cbbZP, Phosphoglycolate phosphatase, plasmid in Cupriavidus necator

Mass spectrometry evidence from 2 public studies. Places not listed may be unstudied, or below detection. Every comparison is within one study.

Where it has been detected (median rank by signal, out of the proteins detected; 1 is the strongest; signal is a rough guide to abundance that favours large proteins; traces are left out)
• cultured cells — #1000 of 3100 (2 studies, 610 to 1400)

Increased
• Cupriavidus necator H16 cells from substrate-limited chemostats | dilution rate 0.25 per h vs 0.05 per h, both fructose-limited | 4x (n=4)

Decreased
• Cupriavidus necator H16 strain 2071 autotrophic cultures | 5% CO2 vs 0.05% CO2 | 16x (n=3)